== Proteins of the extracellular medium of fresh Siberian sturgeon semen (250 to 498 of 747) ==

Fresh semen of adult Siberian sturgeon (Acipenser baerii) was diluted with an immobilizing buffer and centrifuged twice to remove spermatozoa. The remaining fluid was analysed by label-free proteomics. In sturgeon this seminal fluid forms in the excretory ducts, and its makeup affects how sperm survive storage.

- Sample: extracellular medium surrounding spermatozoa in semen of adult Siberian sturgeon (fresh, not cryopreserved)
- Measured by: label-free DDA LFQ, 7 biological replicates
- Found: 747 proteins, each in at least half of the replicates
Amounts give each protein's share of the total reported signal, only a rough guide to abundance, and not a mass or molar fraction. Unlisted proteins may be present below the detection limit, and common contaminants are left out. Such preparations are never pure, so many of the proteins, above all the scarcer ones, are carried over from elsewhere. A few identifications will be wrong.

rank	gene_or_accession	name	abundance (%)	found_in
250	XP_033881290.1	uncharacterized protein si:ch1073-126c3.2 isoform X2	0.04	6/7
251	XP_034776853.2	leucine-rich repeat-containing protein 37A-like	0.04	6/7
252	XP_058888986.1	carbonic anhydrase 15-like isoform X2	0.04	5/7
253	AWO67293.1	immunoglobulin kappa light chain	0.04	4/7
254	XP_058855386.1	tissue alpha-L-fucosidase-like	0.04	7/7
255	RXM29044.1	Low-density lipoprotein receptor-related protein 2	0.04	6/7
256	RXM34110.1	Pyruvate kinase PKM	0.039	6/7
257	XP_058864123.1	peroxiredoxin-1-like isoform X1	0.039	7/7
258	KAK1151268.1	glycerol-3-phosphate dehydrogenase	0.039	5/7
259	XP_033849813.1	probable serine carboxypeptidase CPVL	0.039	7/7
260	XP_058843522.1	legumain-like	0.039	7/7
261	XP_058876785.1	signal-regulatory protein beta-2 isoform X1	0.039	6/7
262	ADZ45311.1	heat shock protein 70, partial	0.038	5/7
263	XP_033910460.1	cathepsin Z-like	0.038	7/7
264	XP_058846335.1	latexin isoform X2	0.037	7/7
265	KAK1168520.1	ceruloplasmin-like	0.036	6/7
266	XP_058888496.1	collagen alpha-3(VI) chain-like isoform X2	0.035	6/7
267	XP_033864413.2	NHL repeat-containing protein 3-like	0.035	7/7
268	XP_033851171.1	adenylate kinase isoenzyme 1 isoform X2	0.034	7/7
269	XP_033870136.2	extracellular superoxide dismutase	0.034	7/7
270	RXM91410.1	Cystatin	0.034	5/7
271	XP_058850437.1	ciliary neurotrophic factor receptor subunit alpha-like isoform X2	0.034	7/7
272	RXM27421.1	Fetuin-B	0.033	6/7
273	KAK1152036.1	complement C3-like isoform X1	0.032	7/7
274	XP_033901691.1	semaphorin-7A-like	0.032	7/7
275	XP_033865217.1	T-complex protein 1 subunit theta-like isoform X2	0.031	7/7
276	XP_033913171.3	prothrombin-like	0.031	7/7
277	AWO67281.1	immunoglobulin kappa light chain	0.031	7/7
278	XP_058869573.1	bone morphogenetic protein 1 isoform X2	0.031	7/7
279	XP_033887091.1	phosphoglycerate mutase 1	0.031	6/7
280	XP_034771756.2	uncharacterized protein LOC117968255	0.031	7/7
281	KAK1162112.1	carboxylesterase 5A-like	0.031	5/7
282	XP_033892496.1	proteasome subunit alpha type-6-like	0.031	7/7
283	XP_034766982.1	acidic mammalian chitinase-like	0.03	7/7
284	XP_058887236.1	complement C4	0.03	7/7
285	XP_033883858.2	neuroserpin	0.03	7/7
286	KAK1152031.1	hypothetical protein AOXY_G31932, partial	0.029	6/7
287	XP_033882852.1	nicotinamide phosphoribosyltransferase	0.029	6/7
288	XP_058866997.1	neural cell adhesion molecule 1-like isoform X3	0.029	6/7
289	XP_033858865.3	phosphoglucomutase-1 isoform X2	0.029	6/7
290	XP_058851933.1	lysosomal alpha-glucosidase isoform X1	0.028	7/7
291	RXM93021.1	Adiponectin	0.028	7/7
292	XP_033859264.1	ribonuclease T2-like isoform X2	0.028	7/7
293	XP_058877989.1	asparagine synthetase [glutamine-hydrolyzing]-like	0.028	7/7
294	XP_033904553.1	pro-cathepsin H-like	0.027	7/7
295	RXN00494.1	Plastin-2	0.027	7/7
296	XP_058875628.1	protein S100-A1-like	0.027	5/7
297	XP_033868550.3	renin receptor-like	0.027	6/7
298	AWO67247.1	immunoglobulin kappa light chain	0.027	5/7
299	XP_033883836.1	profilin-2-like isoform X1	0.027	7/7
300	RXM31202.1	Olfactomedin-4	0.027	7/7
301	XP_058848101.1	heat shock protein HSP 90-alpha isoform X1	0.026	6/7
302	AWO67253.1	immunoglobulin kappa light chain, partial	0.026	4/7
303	QCF59600.1	complement 7	0.026	7/7
304	XP_033910111.3	catalase-like	0.026	4/7
305	XP_058849059.1	ras GTPase-activating-like protein IQGAP1 isoform X3	0.026	5/7
306	RXM93179.1	hypothetical protein EOD39_19357	0.026	6/7
307	XP_033894052.1	protein kinase, cAMP-dependent, regulatory, type I, alpha (tissue specific extinguisher 1) a	0.026	7/7
308	ABF60003.1	fructose bisphosphate aldolase	0.026	7/7
309	XP_058842373.1	von Willebrand factor-like	0.026	6/7
310	CAA73711.1	immunoglobulin heavy chain, partial	0.025	6/7
311	XP_058864055.1	uncharacterized protein LOC117968264 isoform X4	0.025	7/7
312	XP_058872549.1	butyrophilin subfamily 1 member A1-like	0.025	5/7
313	XP_033914243.1	nuclear transport factor 2	0.025	6/7
314	XP_058860335.1	complement receptor type 1-like isoform X2	0.025	7/7
315	XP_058872674.1	uncharacterized protein LOC117435672	0.024	6/7
316	KAK1172456.1	serpin B6-like	0.024	7/7
317	CAB44561.1	immunoglobulin light chain, partial	0.024	7/7
318	XP_058860540.1	acrosin-like	0.024	7/7
319	RXM91592.1	Calsyntenin-1	0.024	6/7
320	XP_058860938.1	proteasome subunit alpha type-5	0.023	7/7
321	XP_033884734.2	latexin-like isoform X3	0.023	6/7
322	XP_034782768.2	uncharacterized protein LOC117973730	0.023	6/7
323	XP_033869205.1	ubiquitin carboxyl-terminal hydrolase isozyme L1-like isoform X2	0.022	7/7
324	XP_058860364.1	uncharacterized protein LOC131702164	0.022	6/7
325	RXN02017.1	Hemoglobin subunit alpha	0.022	7/7
326	XP_034782589.2	complement component C8 gamma chain-like	0.022	7/7
327	XP_058850590.1	GTP-binding nuclear protein Ran	0.022	7/7
328	XP_033852947.3	uncharacterized protein LOC117398065	0.021	6/7
329	XP_033873008.3	serine protease 55-like	0.021	6/7
330	XP_058864919.1	glyceraldehyde-3-phosphate dehydrogenase 2	0.021	6/7
331	XP_058856488.1	actin-3-like	0.021	7/7
332	KAK1170067.1	glutamine amidotransferase-like class 1 domain-containing protein 3A, mitochondrial	0.021	5/7
333	XP_058861937.1	uncharacterized protein LOC131703089	0.021	6/7
334	XP_058890744.1	complement factor H-like isoform X12	0.021	7/7
335	XP_058870813.1	actin-3-like	0.021	6/7
336	XP_058856719.1	bleomycin hydrolase-like	0.021	7/7
337	XP_058847805.1	beta-hexosaminidase subunit beta-like isoform X1	0.021	7/7
338	KAK1170071.1	ubiquitin carboxyl-terminal hydrolase isozyme L3-like	0.02	6/7
339	XP_058861586.1	complement C5-like	0.02	7/7
340	XP_033911290.2	2,3-cyclic-nucleotide 3-phosphodiesterase	0.02	6/7
341	XP_058848529.1	cadherin-13-like isoform X1	0.02	6/7
342	XP_033894585.3	beta-2-glycoprotein 1-like	0.02	7/7
343	XP_033873096.3	apolipoprotein B-100-like	0.02	6/7
344	KAK1175982.1	serum albumin 2-like	0.02	6/7
345	XP_058890661.1	sulfhydryl oxidase 1-like isoform X3	0.02	7/7
346	XP_058866036.1	cell adhesion molecule 1-like isoform X4	0.02	6/7
347	KAK1170028.1	vitamin K-dependent protein S-like	0.02	7/7
348	XP_033883068.1	creatine kinase M-type	0.019	7/7
349	XP_034768299.2	uncharacterized protein LOC117966415	0.019	5/7
350	KAK1166215.1	fibronectin-like isoform X1	0.019	5/7
351	KAK1158307.1	argininosuccinate lyase-like	0.019	6/7
352	XP_058877801.1	proteasome subunit beta type-5	0.019	7/7
353	KAK1165105.1	complement component C8 beta chain-like	0.019	7/7
354	XP_033894883.1	soluble calcium-activated nucleotidase 1-like	0.018	6/7
355	RXM93532.1	V-type proton ATPase subunit S1	0.018	6/7
356	XP_058855159.1	migration and invasion enhancer 1-like	0.018	7/7
357	XP_058863281.1	proteasome subunit beta type-4	0.018	6/7
358	XP_058852580.1	profilin-3-like	0.018	5/7
359	XP_033874296.3	proteoglycan 4-like	0.018	6/7
360	XP_033898731.3	cadherin-11-like	0.018	6/7
361	CAA73702.1	immunoglobulin heavy chain	0.018	6/7
362	XP_033850897.1	protein FAM78A-like isoform X1	0.018	6/7
363	XP_033871926.3	fibronectin-like isoform X2	0.018	4/7
364	XP_058866733.1	complement factor B	0.017	6/7
365	XP_058885595.1	uncharacterized protein LOC117406493	0.017	6/7
366	CAB44566.1	immunoglobulin light chain, partial	0.017	4/7
367	XP_058862478.1	procathepsin L-like	0.017	6/7
368	RXM30856.1	Filamin-C	0.017	7/7
369	KAK1153559.1	proteasome subunit beta type-6-like, partial	0.017	6/7
370	XP_033914979.3	1-phosphatidylinositol 4,5-bisphosphate phosphodiesterase delta-1 isoform X1	0.017	7/7
371	KAK1172912.1	hypothetical protein AOXY_G5610	0.017	5/7
372	KAK1167730.1	hypothetical protein AOXY_G10484	0.017	6/7
373	XP_058888156.1	glutathione S-transferase P-like	0.017	6/7
374	KAK1159025.1	leucine-rich repeat-containing protein 37A3-like	0.017	6/7
375	KAK1166112.1	hypothetical protein AOXY_G12653	0.017	6/7
376	XP_058842266.1	plasma membrane calcium-transporting ATPase 1-like isoform X2	0.016	7/7
377	XP_058849192.1	alpha-enolase isoform X1	0.016	5/7
378	XP_058868704.1	ectonucleotide pyrophosphatase/phosphodiesterase family member 2-like isoform X2	0.016	7/7
379	RXM35372.1	Collagen alpha-1(XII) chain	0.016	7/7
380	KAK1157353.1	fibrillin-1-like	0.016	6/7
381	KAK1155123.1	basal cell adhesion molecule-like isoform X2	0.016	7/7
382	XP_058866860.1	sialidase-1	0.016	6/7
383	RXM29747.1	Gelsolin	0.016	7/7
384	AWO67252.1	immunoglobulin kappa light chain, partial	0.016	4/7
385	KAK1175738.1	fatty acid-binding protein, intestinal-like	0.016	5/7
386	XP_058852479.1	vesicular integral-membrane protein VIP36-like isoform X2	0.016	6/7
387	XP_033863283.1	vascular cell adhesion protein 1-like	0.015	5/7
388	RXM99419.1	Glutathione S-transferase A	0.015	6/7
389	RXM33045.1	Nuclear transport factor 2	0.015	5/7
390	XP_058841536.1	L-lactate dehydrogenase B-A chain isoform X2	0.015	6/7
391	XP_058884172.1	CD166 antigen homolog isoform X2	0.015	7/7
392	XP_058864446.1	putative aminopeptidase W07G4.4	0.015	7/7
393	KAK1171765.1	apolipoprotein B-100-like	0.015	5/7
394	XP_058861565.1	WD repeat-containing protein 1	0.015	6/7
395	XP_033869836.1	alcohol dehydrogenase class-3-like	0.015	7/7
396	XP_058857434.1	thioredoxin-like	0.015	6/7
397	KAK1161242.1	copper transport protein ATOX1-like, partial	0.015	5/7
398	XP_033874366.1	cathepsin B-like	0.015	5/7
399	XP_058883823.1	uncharacterized protein LOC131737590	0.015	6/7
400	XP_058843356.1	thrombospondin-1-like	0.015	6/7
401	XP_034759489.1	hyaluronidase-2-like	0.015	5/7
402	XP_034762118.1	SH3 domain-binding glutamic acid-rich-like protein 3	0.015	6/7
403	XP_033849083.3	carboxypeptidase Q-like	0.014	6/7
404	XP_058879273.1	leucine-rich repeat-containing protein 37A-like	0.014	6/7
405	XP_058888558.1	isocitrate dehydrogenase	0.014	6/7
406	XP_034780920.2	vitamin D-binding protein-like	0.014	7/7
407	XP_033909444.3	mannan-binding lectin serine protease 2-like	0.014	5/7
408	KAK1160199.1	macrophage migration inhibitory factor-like	0.014	7/7
409	XP_058875304.1	L-lactate dehydrogenase A chain-like	0.014	7/7
410	XP_058856932.1	clathrin heavy chain 1 isoform X2	0.014	6/7
411	XP_058878629.1	collagen alpha-1(XV) chain-like isoform X5	0.014	6/7
412	XP_058868899.1	albumin 2-like	0.014	6/7
413	XP_033854726.2	fatty acid binding protein 4a	0.014	5/7
414	XP_033876508.1	cytochrome c	0.014	7/7
415	KAK1132414.1	intelectin-1a-like	0.014	6/7
416	XP_058864616.1	serine/threonine-protein phosphatase 2B catalytic subunit gamma isoform-like isoform X1	0.014	7/7
417	XP_034773280.2	actin, clone 302-like	0.013	6/7
418	XP_034763535.1	proteasome subunit alpha type-4	0.013	7/7
419	XP_058876536.1	elongation factor 1-gamma-like	0.013	7/7
420	XP_058878862.1	protein PTHB1 isoform X2	0.013	6/7
421	XP_033855926.1	protein NDRG1-like isoform X2	0.013	6/7
422	XP_033911612.1	importin subunit beta-1	0.013	6/7
423	XP_033865656.1	lambda-crystallin	0.013	5/7
424	XP_058878311.1	cytosolic non-specific dipeptidase isoform X3	0.013	5/7
425	XP_058848807.1	Bardet-Biedl syndrome 2 protein homolog	0.013	6/7
426	KAK1155226.1	complement factor B-like	0.013	6/7
427	XP_058844803.1	endoplasmic reticulum aminopeptidase 2-like isoform X1	0.013	6/7
428	XP_033890175.2	carboxypeptidase E	0.012	4/7
429	XP_058889724.1	dipeptidyl peptidase 4-like isoform X2	0.012	6/7
430	XP_033896284.1	CD276 antigen-like	0.012	5/7
431	RXM36008.1	Aspartate aminotransferase, cytoplasmic	0.012	6/7
432	XP_033872942.1	proteasome subunit beta type-1	0.012	7/7
433	XP_058878829.1	programmed cell death 6-interacting protein isoform X4	0.012	5/7
434	RXM30347.1	Mitochondria-eating protein	0.012	4/7
435	XP_058886979.1	lysosomal Pro-X carboxypeptidase	0.012	6/7
436	KAK1148208.1	proteasome subunit alpha type-3	0.012	7/7
437	XP_033892999.1	acid phosphatase type 7-like	0.012	5/7
438	XP_058886331.1	prostaglandin reductase 1-like isoform X1	0.012	6/7
439	RXM35638.1	hypothetical protein EOD39_3982	0.012	6/7
440	XP_033859436.1	3(2),5-bisphosphate nucleotidase 1	0.012	6/7
441	XP_033867074.2	olfactomedin-4-like	0.012	4/7
442	XP_034760560.2	xaa-Pro dipeptidase	0.012	7/7
443	XP_058850067.1	acrosin-binding protein-like	0.012	6/7
444	XP_034773542.2	endonuclease domain-containing 1 protein-like	0.011	6/7
445	XP_058841780.1	kinesin-like protein KIFC3	0.011	7/7
446	XP_033889370.2	N-acetylglucosamine-6-sulfatase-like	0.011	6/7
447	RXM34223.1	Hematological and neurological expressed 1-like protein	0.011	6/7
448	XP_033873201.2	potassium/sodium hyperpolarization-activated cyclic nucleotide-gated channel 1-like	0.011	6/7
449	XP_058889298.1	transcobalamin-2-like isoform X1	0.011	6/7
450	XP_033883221.1	aldo-keto reductase family 1 member B1-like isoform X1	0.011	6/7
451	XP_058851735.1	thrombospondin-4 isoform X2	0.011	5/7
452	XP_033870918.1	S-methyl-5-thioadenosine phosphorylase	0.011	5/7
453	XP_033914977.1	proteasome subunit alpha type-7	0.011	7/7
454	KAK1167429.1	SH3 domain-binding glutamic acid-rich-like protein	0.011	6/7
455	XP_033914270.1	2-iminobutanoate/2-iminopropanoate deaminase isoform X1	0.011	5/7
456	XP_034767240.2	pepsin A-like	0.011	5/7
457	XP_033905213.1	intelectin-1-like	0.011	5/7
458	XP_034778329.2	sodium/potassium-transporting ATPase subunit alpha-1	0.011	6/7
459	RXM31074.1	Succinate dehydrogenase [ubiquinone] flavoprotein subunit, mitochondrial	0.011	5/7
460	RXM96920.1	Angiopoietin-related protein 7	0.011	6/7
461	XP_058856891.1	flotillin-2a isoform X4	0.01	6/7
462	RXM94348.1	Phosphatidylethanolamine-binding protein 1	0.01	5/7
463	XP_058883271.1	inter-alpha-trypsin inhibitor heavy chain H2 isoform X1	0.01	6/7
464	XP_033898277.2	phosphatidylcholine-sterol acyltransferase-like	0.01	5/7
465	XP_033871816.3	Bardet-Biedl syndrome 7 protein isoform X2	0.01	6/7
466	XP_058867060.1	H-2 class I histocompatibility antigen, Q9 alpha chain-like	0.01	5/7
467	XP_058870265.1	basigin-like isoform X2	0.01	6/7
468	XP_033883769.2	protein odr-4 homolog isoform X2	0.01	6/7
469	XP_034768959.2	carboxypeptidase N subunit 2-like	0.01	5/7
470	XP_034779629.2	V-type proton ATPase catalytic subunit A	0.01	6/7
471	XP_033894076.3	26S proteasome non-ATPase regulatory subunit 2	0.01	7/7
472	XP_033908412.1	fascin	0.01	5/7
473	KAK1170336.1	apolipoprotein B-100-like	0.01	5/7
474	XP_033851104.2	collagen alpha-1(V) chain-like isoform X2	0.01	5/7
475	RXM37272.1	Bifunctional purine biosynthesis protein PURH	0.01	5/7
476	XP_033848524.1	myelin P2 protein-like	0.01	5/7
477	XP_058842803.1	sperm acrosome-associated protein 9-like	0.0099	5/7
478	XP_058891782.1	insulin-degrading enzyme-like isoform X3	0.0098	6/7
479	XP_058846690.1	phospholipid transfer protein-like	0.0098	4/7
480	XP_033856597.1	14-3-3 protein beta/alpha-1-like	0.0098	5/7
481	RXN01624.1	Nidogen-1	0.0098	6/7
482	XP_033866235.1	radial spoke head 1 homolog	0.0098	6/7
483	XP_033873298.1	radial spoke head protein 9 homolog	0.0098	6/7
484	XP_034778288.2	heat shock 70 kDa protein 13-like	0.0097	6/7
485	KAK1172902.1	collagen alpha-2(I) chain-like	0.0095	5/7
486	XP_058870901.1	cold-inducible RNA-binding protein B-like isoform X2	0.0095	4/7
487	XP_058867219.1	cell adhesion molecule 4 isoform X2	0.0095	6/7
488	KAK1159082.1	proteasome subunit beta type-3	0.0094	7/7
489	XP_033897367.3	cilia- and flagella-associated protein 52-like	0.0094	5/7
490	KAK1156428.1	testis-specific serine/threonine-protein kinase 2-like	0.0094	6/7
491	KAK1155356.1	interleukin-2 receptor subunit beta-like	0.0093	5/7
492	XP_033854711.1	inhibin beta A chain-like	0.0093	6/7
493	XP_058874379.1	fructose-bisphosphate aldolase B-like	0.0093	5/7
494	XP_033888619.2	F-actin-capping protein subunit alpha-2-like	0.0093	6/7
495	XP_058876544.1	twisted gastrulation protein homolog 1-like	0.0093	4/7
496	XP_033889500.2	histidine ammonia-lyase-like	0.0092	4/7
497	XP_058875253.1	di-N-acetylchitobiase-like isoform X1	0.0091	6/7
498	XP_058861474.1	ficolin-2-like	0.0091	4/7